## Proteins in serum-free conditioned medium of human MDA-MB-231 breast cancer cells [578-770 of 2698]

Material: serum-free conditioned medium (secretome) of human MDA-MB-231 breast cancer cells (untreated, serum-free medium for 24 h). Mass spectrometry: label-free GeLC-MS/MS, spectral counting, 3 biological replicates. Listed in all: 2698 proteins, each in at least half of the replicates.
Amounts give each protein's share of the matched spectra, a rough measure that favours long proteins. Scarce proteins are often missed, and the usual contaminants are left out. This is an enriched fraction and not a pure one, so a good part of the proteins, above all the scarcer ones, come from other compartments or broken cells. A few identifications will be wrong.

rank,gene_name,accession,description,share (ppm),annotated_in
578,LARS1,Q9P2J5,"Leucine--tRNA ligase, cytoplasmic",400,cytoplasm
579,SMPDL3A,Q92484,Cyclic GMP-AMP phosphodiesterase SMPDL3A,400,secreted
580,MVP,Q14764,Major vault protein,400,cytoplasm and nucleus
581,FAM3C,Q92520,Protein FAM3C,400,secreted and cytoplasmic vesicle
582,TXN,P10599,Thioredoxin,400,nucleus and cytoplasm
583,SF3B1,O75533,Splicing factor 3B subunit 1,390,nucleus
584,TSN,Q15631,Translin,390,cytoplasm and nucleus
585,SMC3,Q9UQE7,Structural maintenance of chromosomes protein 3,390,nucleus and chromosome
586,RPS18,P62269,Small ribosomal subunit protein uS13,390,cytoplasm
587,EEA1,Q15075,Early endosome antigen 1,390,cytoplasm and early endosome membrane
588,LRRC59,Q96AG4,Leucine-rich repeat-containing protein 59,390,microsome membrane and endoplasmic reticulum
589,CYRIB,Q9NUQ9,CYFIP-related Rac1 interactor B,390,membrane and mitochondrion
590,USP14,P54578,Ubiquitin carboxyl-terminal hydrolase 14,390,cytoplasm and cell membrane
591,EIF6,P56537,Eukaryotic translation initiation factor 6,390,cytoplasm and nucleus
592,PSMD6,Q15008,26S proteasome non-ATPase regulatory subunit 6,390,
593,SLIT2,O94813,Slit homolog 2 protein,390,secreted
594,ISG15,P05161,Ubiquitin-like protein ISG15,390,cytoplasm and secreted
595,ARHGDIB,P52566,Rho GDP-dissociation inhibitor 2,380,cytoplasm and cytosol
596,LMNB2,Q03252,Lamin-B2,380,nucleus
597,LRRC47,Q8N1G4,Leucine-rich repeat-containing protein 47,380,
598,ADH5,P11766,Alcohol dehydrogenase class-3,380,cytoplasm
599,RPS8,P62241,Small ribosomal subunit protein eS8,380,cytoplasm and membrane
600,DLD,P09622,"Dihydrolipoyl dehydrogenase, mitochondrial",380,mitochondrion and nucleus
601,CORO1B,Q9BR76,Coronin-1B,380,cytoplasm and cytoskeleton
602,DNASE2,O00115,Deoxyribonuclease-2-alpha,380,lysosome
603,L1CAM,P32004,Neural cell adhesion molecule L1,380,cell membrane and cell projection
604,SEPTIN7/SEPTIN14,Q16181,Septin-7,380,cytoplasm and chromosome
605,BPNT1,O95861,"3'(2'),5'-bisphosphate nucleotidase 1",370,
606,DKK1/DKK2,O94907,Dickkopf-related protein 1,370,secreted
607,MAN1A1,P33908,"Mannosyl-oligosaccharide 1,2-alpha-mannosidase IA",370,Golgi
608,RAB11B,Q15907,Ras-related protein Rab-11B,370,recycling endosome membrane and cytoplasmic vesicle
609,IDS,P22304,Iduronate 2-sulfatase,370,lysosome
610,HPRT1,P00492,Hypoxanthine-guanine phosphoribosyltransferase,370,cytoplasm
611,MYL6,P60660,Myosin light polypeptide 6,370,
612,AKR1A1,P14550,Aldo-keto reductase family 1 member A1,370,cytoplasm and cytosol
613,ME1,P48163,NADP-dependent malic enzyme,370,cytoplasm
614,IDE,P14735,Insulin-degrading enzyme,370,cytoplasm and cytosol
615,CDCP1,Q9H5V8,CUB domain-containing protein 1,370,cell membrane and secreted
616,CTSS,P25774,Cathepsin S,370,lysosome and secreted
617,NIT2,Q9NQR4,Omega-amidase NIT2,370,cytoplasm
618,SEPTIN11,Q9NVA2,Septin-11,370,cytoplasm and cytoskeleton
619,C1QBP,Q07021,"Complement component 1 Q subcomponent-binding protein, mitochondrial",370,mitochondrion and nucleus
620,RPL4,P36578,Large ribosomal subunit protein uL4,370,cytoplasm
621,UROD,P06132,Uroporphyrinogen decarboxylase,360,cytoplasm and cytosol
622,SMC4,Q9NTJ3,Structural maintenance of chromosomes protein 4,360,nucleus and cytoplasm
623,H1-2,P16403,Histone H1.2,360,nucleus and chromosome
624,ANXA3,P12429,Annexin A3,360,
625,PPP1CA,P62136,Serine/threonine-protein phosphatase PP1-alpha catalytic subunit,360,cytoplasm and nucleus
626,CLN5,O75503,Bis(monoacylglycero)phosphate synthase CLN5,360,lysosome and membrane
627,LMAN2,Q12907,Vesicular integral-membrane protein VIP36,360,endoplasmic reticulum and Golgi
628,BLVRA,P53004,Biliverdin reductase A,360,cytoplasm and cytosol
629,ADSL,P30566,Adenylosuccinate lyase,360,
630,A1BG,P04217,Alpha-1B-glycoprotein,360,secreted
631,DPP9,Q86TI2,Dipeptidyl peptidase 9,350,cytoplasm and cytosol
632,PLA2G15,Q8NCC3,Lysosomal phospholipase A and acyltransferase,350,lysosome and secreted
633,PSME1,Q06323,Proteasome activator complex subunit 1,350,
634,DCTN1,Q14203,Dynactin subunit 1,350,cytoplasm and cytoskeleton
635,SET/SETSIP,Q01105,Protein SET,350,cytoplasm and cytosol
636,YARS1,P54577,"Tyrosine--tRNA ligase, cytoplasmic",350,cytoplasm and nucleus
637,TXNL1,O43396,Thioredoxin-like protein 1,350,cytoplasm and nucleus
638,GLA,P06280,Alpha-galactosidase A,350,lysosome
639,SEPTIN2,Q15019,Septin-2,350,cytoplasm and cytoskeleton
640,PSMB2,P49721,Proteasome subunit beta type-2,350,cytoplasm and nucleus
641,HSP90AB2P,Q58FF8,Putative heat shock protein HSP 90-beta 2,350,cytoplasm
642,RPL7,P18124,Large ribosomal subunit protein uL30,350,cytoplasm
643,JAG1/JAG2,P78504,Protein jagged-1,350,membrane and cell membrane
644,RPS2,P15880,Small ribosomal subunit protein uS5,350,cytoplasm and nucleus
645,CREG1,O75629,Protein CREG1,350,secreted
646,IMPA1,P29218,Inositol monophosphatase 1,350,cytoplasm
647,ACAA2,P42765,"3-ketoacyl-CoA thiolase, mitochondrial",340,mitochondrion
648,MSLN,Q13421,Mesothelin,340,cell membrane and Golgi
649,PSMD12,O00232,26S proteasome non-ATPase regulatory subunit 12,340,
650,VPS26A,O75436,Vacuolar protein sorting-associated protein 26A,340,cytoplasm and endosome membrane
651,MAPK1,P28482,Mitogen-activated protein kinase 1,340,cytoplasm and cytoskeleton
652,NOTCH2/NOTCH2NLC/NOTCH2NLB/…,Q04721,Neurogenic locus notch homolog protein 2,340,cell membrane and nucleus
653,CMPK1,P30085,UMP-CMP kinase,340,nucleus and cytoplasm
654,CRYZ,Q08257,Quinone oxidoreductase,340,cytoplasm
655,HMGB2,P26583,High mobility group protein B2,340,nucleus and chromosome
656,ACTR1A,P61163,Alpha-centractin,340,cytoplasm and cytoskeleton
657,IFIT3,O14879,Interferon-induced protein with tetratricopeptide repeats 3,340,cytoplasm and mitochondrion
658,SEMA4B,Q9NPR2,Semaphorin-4B,340,membrane
659,SEMA3B,Q13214,Semaphorin-3B,340,secreted and endoplasmic reticulum
660,SERPINE2,P07093,Glia-derived nexin,340,secreted and extracellular space
661,COPS4,Q9BT78,COP9 signalosome complex subunit 4,340,cytoplasm and nucleus
662,BZW1,Q7L1Q6,eIF5-mimic protein 2,340,
663,AIMP1,Q12904,Aminoacyl tRNA synthase complex-interacting multifunctional protein 1,340,nucleus and cytoplasm
664,PPP5C,P53041,Serine/threonine-protein phosphatase 5,330,nucleus and cytoplasm
665,BSG,P35613,Basigin,330,melanosome and cell membrane
666,CTPS1,P17812,CTP synthase 1,330,cytoplasm and cytosol
667,DCTN2,Q13561,Dynactin subunit 2,330,cytoplasm and cytoskeleton
668,ANGPTL2/ANGPTL6/ANGPTL1,Q9UKU9,Angiopoietin-related protein 2,330,secreted
669,TIMP3,P35625,Metalloproteinase inhibitor 3,330,secreted and extracellular space
670,GMPS,P49915,GMP synthase [glutamine-hydrolyzing],330,cytoplasm and cytosol
671,FKBP3,Q00688,Peptidyl-prolyl cis-trans isomerase FKBP3,330,nucleus
672,PLXNB2,O15031,Plexin-B2,330,cell membrane
673,H2BC21/H2BC3/H2BC17/…,Q16778,Histone H2B type 2-E,330,nucleus and chromosome
674,MDK,P21741,Midkine,330,secreted
675,ACOT7/ACOT7L,O00154,Cytosolic acyl coenzyme A thioester hydrolase,330,cytoplasm and cytosol
676,SPINT2,O43291,Kunitz-type protease inhibitor 2,330,cell membrane and cytoplasm
677,UGP2,Q16851,UTP--glucose-1-phosphate uridylyltransferase,330,cytoplasm
678,MMP14/MMP24,P50281,Matrix metalloproteinase-14,330,cell membrane and melanosome
679,SEMA3A,Q14563,Semaphorin-3A,320,secreted
680,ICAM1,P05362,Intercellular adhesion molecule 1,320,membrane
681,GLUD1,P00367,"Glutamate dehydrogenase 1, mitochondrial",320,mitochondrion and endoplasmic reticulum
682,CST4,P01036,Cystatin-S,320,secreted
683,PSMB5,P28074,Proteasome subunit beta type-5,320,cytoplasm and nucleus
684,SART3,Q15020,"Spliceosome associated factor 3, U4/U6 recycling protein",320,nucleus and nucleoplasm
685,STMN1,P16949,Stathmin,320,cytoplasm and cytoskeleton
686,UAP1,Q16222,UDP-N-acetylhexosamine pyrophosphorylase,320,cytoplasm and cytosol
687,HNRNPDL,O14979,Heterogeneous nuclear ribonucleoprotein D-like,320,nucleus and cytoplasm
688,ADPRS,Q9NX46,ADP-ribosylhydrolase ARH3,320,nucleus and cytoplasm
689,SHMT2,P34897,"Serine hydroxymethyltransferase, mitochondrial",320,mitochondrion and cytoplasm
690,ETF1,P62495,Eukaryotic peptide chain release factor subunit 1,320,cytoplasm
691,QPCT,Q16769,Glutaminyl-peptide cyclotransferase,320,secreted
692,CUL4B,Q13620,Cullin-4B,320,cytoplasm and nucleus
693,UBE2N,P61088,Ubiquitin-conjugating enzyme E2 N,320,nucleus and cytoplasm
694,LRP6,O75581,Low-density lipoprotein receptor-related protein 6,320,cell membrane and endoplasmic reticulum
695,ST13/ST13P5/ST13P4,P50502,Hsc70-interacting protein,320,cytoplasm
696,AZGP1,P25311,Zinc-alpha-2-glycoprotein,320,secreted
697,PTPRG,P23470,Receptor-type tyrosine-protein phosphatase gamma,320,membrane
698,ATP6V1A,P38606,V-type proton ATPase catalytic subunit A,320,cytoplasm and cytosol
699,PSMC6,P62333,26S proteasome regulatory subunit 10B,310,cytoplasm and nucleus
700,MATR3,P43243,Matrin-3,310,nucleus
701,MINPP1,Q9UNW1,Multiple inositol polyphosphate phosphatase 1,310,endoplasmic reticulum and secreted
702,CS,O75390,"Citrate synthase, mitochondrial",310,mitochondrion
703,MYL12A/MYL12B,P19105,Myosin regulatory light chain 12A,310,
704,RAB7A,P51149,Ras-related protein Rab-7a,310,cytoplasmic vesicle and phagosome membrane
705,STC1,P52823,Stanniocalcin-1,310,secreted
706,CTNNA1/CTNNA2/CTNNA3,P35221,Catenin alpha-1,310,cytoplasm and cytoskeleton
707,CTBS,Q01459,Di-N-acetylchitobiase,310,lysosome
708,ELAVL1/ELAVL2/ELAVL4,Q15717,ELAV-like protein 1,310,cytoplasm and nucleus
709,SEC23B,Q15437,Protein transport protein Sec23B,310,cytoplasmic vesicle and copii-coated vesicle membrane
710,DSTN,P60981,Destrin,310,
711,SLC1A5,Q15758,Neutral amino acid transporter B(0),310,cell membrane and melanosome
712,SF3A1,Q15459,Splicing factor 3A subunit 1,310,nucleus
713,EIF4A2,Q14240,Eukaryotic initiation factor 4A-II,310,
714,PSMC1,P62191,26S proteasome regulatory subunit 4,310,cytoplasm and nucleus
715,AK2,P54819,"Adenylate kinase 2, mitochondrial",310,mitochondrion
716,DDX42,Q86XP3,ATP-dependent RNA helicase DDX42,310,cytoplasm and nucleus
717,UGDH,O60701,UDP-glucose 6-dehydrogenase,310,
718,PCBP2/PCBP3,Q15366,Poly(rC)-binding protein 2,300,nucleus and cytoplasm
719,OSMR,Q99650,Oncostatin-M-specific receptor subunit beta,300,membrane
720,RPRD1B,Q9NQG5,Regulation of nuclear pre-mRNA domain-containing protein 1B,300,nucleus
721,MAPK14,Q16539,Mitogen-activated protein kinase 14,300,cytoplasm and nucleus
722,PSME2,Q9UL46,Proteasome activator complex subunit 2,300,
723,EFHD2,Q96C19,EF-hand domain-containing protein D2,300,membrane raft
724,MANF,P55145,Mesencephalic astrocyte-derived neurotrophic factor,300,secreted and endoplasmic reticulum
725,CAPZA2,P47755,F-actin-capping protein subunit alpha-2,300,
726,GM2A,P17900,Ganglioside GM2 activator,300,lysosome
727,SDC4,P31431,Syndecan-4,300,membrane and secreted
728,SORD,Q00796,Sorbitol dehydrogenase,300,mitochondrion and cell projection
729,RCC1,P18754,Regulator of chromosome condensation,300,nucleus and chromosome
730,VASP,P50552,Vasodilator-stimulated phosphoprotein,300,cytoplasm and cytoskeleton
731,FST,P19883,Follistatin,300,secreted and nucleus
732,BZW2,Q9Y6E2,eIF5-mimic protein 1,300,cytoplasm
733,CYCS,P99999,Cytochrome c,300,mitochondrion
734,BUB3,O43684,Mitotic checkpoint protein BUB3,300,nucleus and chromosome
735,U2AF2,P26368,Splicing factor U2AF 65 kDa subunit,300,nucleus
736,COPE,O14579,Coatomer subunit epsilon,300,cytoplasm and Golgi
737,SWAP70,Q9UH65,Switch-associated protein 70,290,cytoplasm and cell membrane
738,CTSV,O60911,Cathepsin L2,290,lysosome
739,HNRNPF,P52597,Heterogeneous nuclear ribonucleoprotein F,290,nucleus and nucleoplasm
740,CSTB,P04080,Cystatin-B,290,cytoplasm and nucleus
741,NANS,Q9NR45,N-acetylneuraminate-9-phosphate synthase,290,
742,CPOX,P36551,"Oxygen-dependent coproporphyrinogen-III oxidase, mitochondrial",290,mitochondrion
743,ATP6AP2,O75787,Renin receptor,290,endoplasmic reticulum and lysosome
744,S100A6,P06703,Protein S100-A6,290,nucleus and cytoplasm
745,CANX,P27824,Calnexin,290,endoplasmic reticulum and mitochondrion
746,TOP2A,P11388,DNA topoisomerase 2-alpha,290,cytoplasm and nucleus
747,EPDR1,Q9UM22,Mammalian ependymin-related protein 1,290,lysosome and secreted
748,STAT3,P40763,Signal transducer and activator of transcription 3,290,cytoplasm and nucleus
749,SERPINB9,P50453,Serpin B9,290,cytoplasm
750,SQSTM1,Q13501,Sequestosome-1,290,cytoplasmic vesicle and autophagosome
751,CRTAP,O75718,Cartilage-associated protein,290,secreted and extracellular space
752,FKBP1A,P62942,Peptidyl-prolyl cis-trans isomerase FKBP1A,290,cytoplasm and cytosol
753,MGAT2,Q10469,"Alpha-1,6-mannosyl-glycoprotein 2-beta-N-acetylglucosaminyltransferase",290,Golgi
754,MCAM,P43121,Cell surface glycoprotein MUC18,290,membrane
755,ADK,P55263,Adenosine kinase,290,nucleus and cytoplasm
756,IPO9,Q96P70,Importin-9,290,cytoplasm and nucleus
757,RPS19,P39019,Small ribosomal subunit protein eS19,290,cytoplasm and nucleus
758,UCHL3,P15374,Ubiquitin carboxyl-terminal hydrolase isozyme L3,290,cytoplasm
759,PSMB3,P49720,Proteasome subunit beta type-3,290,cytoplasm and nucleus
760,RPL7A,P62424,Large ribosomal subunit protein eL8,290,cytoplasm
761,THBS2,P35442,Thrombospondin-2,280,
762,RPS12,P25398,Small ribosomal subunit protein eS12,280,cytoplasm and nucleus
763,RPL12,P30050,Large ribosomal subunit protein uL11,280,cytoplasm
764,ATP5F1B,P06576,"ATP synthase F(1) complex subunit beta, mitochondrial",280,mitochondrion
765,CFP,P27918,Properdin,280,secreted
766,GFPT1,Q06210,Glutamine--fructose-6-phosphate aminotransferase [isomerizing] 1,280,
767,ADGRL2,O95490,Adhesion G protein-coupled receptor L2,280,postsynaptic cell membrane
768,SIAE,Q9HAT2,Sialate O-acetylesterase,280,lysosome and cytoplasm
769,AP2M1,Q96CW1,AP-2 complex subunit mu,280,cell membrane and membrane
770,MACROH2A1,O75367,Core histone macro-H2A.1,280,nucleus and chromosome